## Pseudomonas aeruginosa PA14_38610 (Putative short-chain fatty acid transporter)

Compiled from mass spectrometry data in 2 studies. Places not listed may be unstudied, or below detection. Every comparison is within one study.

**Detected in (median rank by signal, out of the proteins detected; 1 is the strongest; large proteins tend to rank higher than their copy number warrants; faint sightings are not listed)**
- cultured cells: #2300 of 4400 (1 study)

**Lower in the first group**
- nutrient-replete growth vs 48 h nitrogen starvation — Pseudomonas aeruginosa UCBPP-PA14 cells in MOPS minimal medium — 3.6× (n=4)
- 3 h vs 1 h of growth — Pseudomonas aeruginosa PA14 liquid cultures — 1.5× (n=4)
- 10 h vs 1 h of growth — Pseudomonas aeruginosa PA14 liquid cultures — 2.7× (n=4)